**Ca-beta (Ca2+-channel-protein-beta-subunit, isoform L) in Drosophila melanogaster**

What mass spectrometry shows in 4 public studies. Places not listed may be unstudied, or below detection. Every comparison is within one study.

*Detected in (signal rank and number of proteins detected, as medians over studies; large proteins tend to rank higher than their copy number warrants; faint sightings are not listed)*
• head | no. 3800 of 5800 (2 studies, 3700 to 3900)

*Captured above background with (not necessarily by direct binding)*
• anti-BRP immunoprecipitation vs IgG control [immunoprecipitates from synaptosome preparations of adult Drosophila melanogaster heads]: 64-fold (n=4)

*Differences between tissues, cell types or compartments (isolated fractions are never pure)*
• jump muscle vs flight muscle [Drosophila melanogaster]: 3.5-fold higher (n=2)